**Mus musculus Poglut3, Protein O-glucosyltransferase 3**

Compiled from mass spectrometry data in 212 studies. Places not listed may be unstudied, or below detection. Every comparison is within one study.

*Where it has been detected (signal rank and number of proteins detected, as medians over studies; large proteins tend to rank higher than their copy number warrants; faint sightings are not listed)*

* lung fibroblasts | no. 1200 of 7100 (1 study)
* podocytes | no. 1300 of 7400 (1 study)
* liver endothelial cells | no. 1000 of 4100 (1 study)
* CLU177 cells | no. 1100 of 4100 (1 study)
* ovary | no. 1500 of 6900 (2 studies, 1100 to 1800)
* superior mesenteric artery | no. 890 of 2400 (1 study)
* calvarial osteoblasts | no. 1300 of 4800 (1 study)
* lymph node fibroblastic reticular cells | no. 980 of 2800 (1 study)
* bEnd.3 cells | no. 1400 of 5300 (2 studies, 1100 to 1700)
* orthotopic ovarian tumor | no. 600 of 930 (1 study)
* thoracic aorta | no. 1800 of 7900 (1 study)
* type II pneumocytes | no. 840 of 1600 (1 study)
* subcutaneous adipose tissue | no. 2000 of 8700 (1 study)
* pericytes | no. 1600 of 5000 (1 study)
* aortic root | no. 1100 of 2400 (1 study)
* subcutaneous white adipose tissue | no. 1800 of 6100 (3 studies, 1700 to 2800)
* visceral adipose tissue | no. 2200 of 8700 (1 study)
* NIH-3T3 cells | no. 1800 of 5700 (5 studies, 1600 to 3100)
* GT1-7 cells | no. 1500 of 3700 (1 study)
* tendon | no. 1400 of 3600 (1 study)
* lung | no. 1900 of 5800 (15 studies, middle half 1500 to 2200)
* forepaw | no. 1500 of 3500 (1 study)
* epididymal white adipose tissue | no. 2000 of 6200 (3 studies, 1400 to 2700)
* gonadal adipose tissue | no. 2000 of 6400 (1 study)
* 3T3-L1 adipocytes | no. 1400 of 3000 (1 study)
* large intestine | no. 2300 of 7300 (1 study)
* splenic red pulp macrophages | no. 2200 of 6400 (1 study)
* fibroblasts | no. 2200 of 6400 (2 studies, 1600 to 2700)
* glomeruli | no. 2700 of 9700 (1 study)
* skin fibroblasts | no. 2100 of 5400 (1 study)
* stomach | no. 2500 of 7700 (3 studies, 2200 to 3700)
* kidney glomerulus | no. 2700 of 8800 (1 study)
* pancreatic epithelial cells | no. 2200 of 5400 (1 study)
* Hepa 1-6 cells | no. 2700 of 7800 (1 study)
* testis | no. 2800 of 7800 (4 studies, 2100 to 4100)
* embryonic fibroblasts | no. 2600 of 6600 (14 studies, middle half 2200 to 3000)
* astrocytes | no. 2700 of 6800 (2 studies, 2400 to 2900)
* brain endothelial cells | no. 2100 of 4300 (5 studies, 1900 to 2700)
* aorta | no. 2100 of 4400 (3 studies, 1700 to 2300)
* mesangial cells | no. 1900 of 3500 (1 study)
* sciatic nerve | no. 2800 of 7000 (3 studies, 2400 to 3200)
* skeletal muscle | no. 2900 of 7500 (2 studies, 2600 to 3200)
* lung tumor | no. 2500 of 5500 (1 study)
* peritoneal macrophages | no. 2800 of 6800 (1 study)
* ML-1 cells | no. 2900 of 7100 (1 study)
* cultured microglia | no. 2900 of 7000 (1 study)
* liver sinusoidal endothelial cells | no. 2900 of 6500 (1 study)
* left atrium | no. 2600 of 5300 (2 studies, 2500 to 2800)
* NCU10K cells | no. 2200 of 3600 (1 study)
* sperm | no. 2400 of 4200 (1 study)
* gonadal white adipocytes | no. 3300 of 7600 (1 study)
* primary myoblasts | no. 2700 of 5000 (2 studies, 2600 to 2800)
* mIMCD3 cells | no. 2900 of 5400 (1 study)
* dorsal root ganglion | no. 3700 of 8800 (2 studies, 3500 to 3800)
* glomerular endothelial cells | no. 2500 of 4000 (1 study)
* microglia | no. 3100 of 6300 (7 studies, 1600 to 5000)
* right atrium | no. 2900 of 5500 (2 studies, 2800 to 3100)
* forebrain | no. 3500 of 7600 (1 study)
* RAW264.7 cells | no. 2900 of 5300 (3 studies, 1700 to 3600)
* heart left ventricle | no. 2900 of 5000 (1 study)
* left ventricle | no. 2800 of 4900 (1 study)
* CD8+ T cells | no. 3500 of 7700 (2 studies, 3100 to 4000)
* immortalized bone marrow-derived macrophages | no. 2900 of 5100 (1 study)
* adipose tissue | no. 3300 of 6500 (1 study)
* circle of Willis | no. 2600 of 4000 (1 study)
* brown adipose tissue | no. 3700 of 7900 (1 study)
* J774A.1 cells | no. 3200 of 5900 (1 study)
* spinal cord stem cell cultures | no. 3600 of 7700 (1 study)
* colon | no. 3700 of 8200 (4 studies, 2700 to 3900)
* diaphragm | no. 3200 of 6100 (1 study)
* kidney medullary cells | no. 2700 of 4200 (1 study)
* nucleus pulposus | no. 2700 of 4300 (1 study)
* small cell lung cancer cells | no. 3200 of 5700 (1 study)
* bone marrow-derived macrophages | no. 3400 of 6300 (6 studies, 2100 to 5700)
* bone marrow inflammatory monocytes | no. 3500 of 6700 (1 study)
* tenocytes | no. 3400 of 6200 (1 study)
* pancreatic cancer cells | no. 3600 of 7100 (1 study)
* lung neutrophils | no. 2600 of 3800 (1 study)
* hepatoma cells | no. 4000 of 8600 (1 study)
* cortical astrocytes | no. 3500 of 6500 (1 study)
* glomerulus | no. 3200 of 5300 (2 studies, 2700 to 3700)
* BV-2 cells | no. 4000 of 8100 (1 study)
* right ventricle | no. 3200 of 5100 (1 study)
* bone marrow | no. 3900 of 7600 (2 studies, 2700 to 5200)
* cardiomyocytes | no. 3400 of 5500 (1 study)
* retinal progenitor cells | no. 3100 of 4700 (1 study)
* hippocampus | no. 3700 of 6300 (2 studies, 3200 to 4200)
* kidney | no. 3800 of 6600 (9 studies, middle half 2400 to 4100)
* heart | no. 3300 of 4900 (7 studies, 1700 to 4000)
* cardiac outflow tract | no. 3700 of 6200 (1 study)
* distal colon | no. 3600 of 6000 (1 study)
* cortex | no. 3800 of 6700 (1 study)
* mini-oocytes | no. 3700 of 6000 (1 study)
* ileum | no. 3700 of 6100 (1 study)
* preosteoclasts | no. 3600 of 5600 (1 study)
* spinal cord neural stem cells | no. 3500 of 5400 (1 study)
* liver | no. 3900 of 6500 (23 studies, middle half 3300 to 4100)
* spleen | no. 4300 of 7800 (6 studies, 2000 to 4500)
* anterior presomitic mesoderm | no. 4200 of 7500 (1 study)
* neuroblastoma tumor | no. 4500 of 8200 (2 studies, 2100 to 6800)
* intestine | no. 4300 of 7800 (2 studies, 4200 to 4500)
* pancreas | no. 4400 of 7900 (1 study)
* MIN6 cells | no. 3700 of 5600 (2 studies, 1700 to 5700)
* C2C12 cells | no. 4200 of 7200 (1 study)
* LM3 cells | no. 3800 of 5800 (1 study)
* proximal colon | no. 3900 of 5900 (1 study)
* somites | no. 4400 of 7500 (1 study)
* pancreatic islets | no. 4700 of 8500 (2 studies, 3900 to 5500)
* colon epithelial cells | no. 3900 of 5800 (2 studies, 3300 to 4500)
* AML12 cells | no. 3900 of 5800 (2 studies, 2800 to 5000)
* B cells | no. 4500 of 7500 (1 study)
* small intestine | no. 4300 of 6900 (1 study)
* MutuDC cells | no. 4300 of 6400 (1 study)
* posterior presomitic mesoderm | no. 4600 of 7400 (1 study)
* kidney tubules | no. 4400 of 6600 (1 study)
* intestinal epithelial cells | no. 4700 of 7300 (1 study)
* thymus | no. 4900 of 7900 (2 studies, 4500 to 5400)
* spinal cord macrophages | no. 5200 of 8400 (1 study)
* brain | no. 5800 of 9900 (1 study)
* cortical neurons | no. 5600 of 8600 (1 study)
* primary neurons | no. 6300 of 9200 (1 study)

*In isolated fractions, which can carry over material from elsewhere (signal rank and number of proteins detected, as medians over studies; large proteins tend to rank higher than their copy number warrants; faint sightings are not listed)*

* dental epithelium, cytoplasm | no. 200 of 790 (1 study)
* lung, extracellular vesicles | no. 540 of 2600 (1 study)
* primary myoblasts, cytoplasm | no. 880 of 3800 (1 study)
* embryonic fibroblasts, membranes | no. 1000 of 3700 (1 study)
* mesothelial cells, membranes | no. 1400 of 6000 (1 study)
* small intestinal epithelial cells, membranes | no. 1600 of 6400 (1 study)
* brain microvessels, microvascular fragments | no. 2200 of 9100 (1 study)
* lung, nuclear extract | no. 2200 of 7400 (1 study)

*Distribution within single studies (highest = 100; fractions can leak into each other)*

* cultured microglia 100, microglia 52, BV-2 cells 47
* liver 100, kidney 84, brain 57
* lung 100, subcutaneous white adipose tissue 77, gonadal adipose tissue 64, spleen 59, down to brain 17
* sciatic nerve 100, dorsal root ganglion 79, paw skin 46, dorsal spinal cord 13
* fractions of 4T1 cells: motile vesicles 100, blebbisomes 21, 2800 g pellet 14, large extracellular vesicles 8, down to small extracellular vesicles 3

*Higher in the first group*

* trametinib plus nintedanib (7 days) vs untreated, in secreted proteins in concentrated culture supernatant of mouse 9091 pancreatic cancer cells: 2.1x (n=3)
* GATA-2 -77 enhancer mutant vs wild type, in FACS-sorted blood progenitor cells from mice: 1.8x (n=3)
* Zbed6 knockout vs wild type, in C2C12 mouse myoblast cells: 1.5x
* SGC-0946 vs DMSO, in mouse CD8 T cells activated and expanded in culture for 8 days: 1.6x (n=4)
* CYLD-deficient vs wild-type, day 3 of reprogramming, in mouse embryonic fibroblasts and early iPSC colonies during reprogramming with Yamanaka factors: 1.8x (n=3)
* CYLD-deficient vs wild-type, day 4 of reprogramming, in mouse embryonic fibroblasts and early iPSC colonies during reprogramming with Yamanaka factors: 2.4x (n=3)
* Elp3 knockout vs control, both DMSO, in mouse EPP2 pancreatic cancer cells with doxycycline-induced Cas9: 1.7x (n=5)
* 50 nM rapamycin (40 h) vs DMSO in control cells, in mouse EPP2 pancreatic cancer cells with doxycycline-induced Cas9: 1.6x (n=5)
* Ctu1 knockout vs control, both with 50 nM rapamycin, in mouse EPP2 pancreatic cancer cells with doxycycline-induced Cas9: 1.6x (n=5)
* 50 nM rapamycin (40 h) vs DMSO in Ctu1 knockout cells, in mouse EPP2 pancreatic cancer cells with doxycycline-induced Cas9: 1.6x (n=5)
* 96 h vs 0 h, in mouse embryonic stem cell-derived gastruloids: 2.9x (n=3)
* 120 h vs 0 h, in mouse embryonic stem cell-derived gastruloids: 2.9x (n=3)
* 72 h vs 0 h, in mouse embryonic stem cell-derived gastruloids: 2.9x (n=3)
* LPS (6 h) vs untreated, in immortalized mouse macrophages (wild type): quantified only in WT LPS 6 h (n=3)
* DEN-induced tumor vs nontumor tissue of DEN-treated mice, in mitochondria isolated from liver of adult C3H/HeJ mice: 11x (n=9)
* CDAHFD vs regular chow, in liver of mice: 1.5x (n=6)
* hepatocyte-specific Atg7 knockout vs control, in cytoplasmic fraction of livers from 3-month-old C57BL/6 mice: 5.3x
* hepatocyte Atg7 knockout with p62 S351A vs control, in cytoplasmic fraction of livers from 3-month-old C57BL/6 mice: 4.6x
* hepatocyte Atg7 knockout with p62 T352A vs control, in cytoplasmic fraction of livers from 3-month-old C57BL/6 mice: 2.9x
* beta-cell Vps41 knockout vs floxed control, in pancreatic islets of female mice: 1.7x (n=3)
* Mov10l1 conditional knockout vs littermate control, in testes of adult mice: 1.7x (n=5)

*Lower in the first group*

* TLR9 ligand added vs none, in wild-type B cells stimulated with anti-IgM and anti-CD40, in splenic CD23+ B cells from mice, purified and stimulated in vitro: 3.3x (n=4)
* TLR9 ligand added vs none, in Rock1 knockout B cells stimulated with anti-IgM and anti-CD40, in splenic CD23+ B cells from mice, purified and stimulated in vitro: 3.4x (n=4)
* 4 weeks vs 1 week of age, in brain of C57BL/6J mice: 1.6x (n=9)
* 24 h of epiblast-like cell induction vs untreated, in mouse embryonic stem cells (E14TG2a) differentiated towards epiblast-like cells: 1.6x (n=4)
* LPS (24 h) vs untreated, in Kdm5b knockout cells, in immortalized adult-derived mouse microglial (IMG) cells: 1.9x (n=3)
* 4 weeks vs 1 week of age, in kidney of C57BL/6J mice: 2.7x (n=10)
* 4 weeks vs 1 week of age, in liver of C57BL/6J mice: 1.6x (n=10)
* valinomycin with oleic acid vs valinomycin alone, in mouse NIH-3T3 fibroblasts: quantified only in Valinomycin (n=3)
* 14-week-old vs 4-week-old females, in paw skin (dermis and epidermis) of C57BL/6J mice: 1.7x (n=4)
* cold (5 °C) vs thermoneutral (30 °C), 3 weeks, in subcutaneous white adipose tissue of male C57BL/6J mice: 1.7x (n=5)

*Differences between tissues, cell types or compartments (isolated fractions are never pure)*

* MoVes vs small EVs, in extracellular vesicles from mouse 4T1 breast cancer cells: 39x higher (n=3)
* MoVes vs large EVs, in extracellular vesicles from mouse 4T1 breast cancer cells: 11x higher (n=3)
* isolated brain endothelial cells vs full brain tissue, in Mus musculus: 20x higher (n=4)
* dorsal spinal cord vs dorsal root ganglia, in Mus musculus: 6x lower (n=6)
* kidney vs brain, in Mus musculus: 1.4x higher (n=2)
* liver vs brain, in Mus musculus: 1.7x higher (n=2)
* lung vs liver, ZT7, in Mus musculus nuclear extract: 12x higher (n=3)
* lung vs liver, ZT10, in Mus musculus nuclear extract: 5.9x higher (n=3)
* mesangial cells vs endothelial cells, in Mus musculus: 1.5x higher (n=5)
* tendon vs central muscle, in soleus muscle of mice, dissected into parts: 7.1x higher (n=4)
* tendon vs muscle-tendon junction, in soleus muscle of mice, dissected into parts: 3.5x higher (n=4)